**Plasmodium falciparum PF3D7_0627500 Protein DJ-1**

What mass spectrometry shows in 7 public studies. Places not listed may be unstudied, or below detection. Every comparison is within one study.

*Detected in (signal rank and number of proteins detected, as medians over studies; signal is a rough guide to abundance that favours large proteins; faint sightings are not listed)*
- stage V gametocytes — #46 of 2300 (1 study)
- cultured cells — #100 of 3500 (3 studies, 47 to 200)
- asexual blood stage (Plasmodium falciparum with Homo sapiens) — #140 of 5900 (1 study)
- gametocytes — #650 of 4300 (1 study)
- cultured cells (Plasmodium falciparum with Homo sapiens) — #540 of 2500 (1 study)

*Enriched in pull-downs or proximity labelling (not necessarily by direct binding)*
- OZ727 probe (1 h) vs DMSO [click-chemistry pull-downs of alkylated proteins from Plasmodium falciparum-infected human red blood cells]: 9.2× (n=6)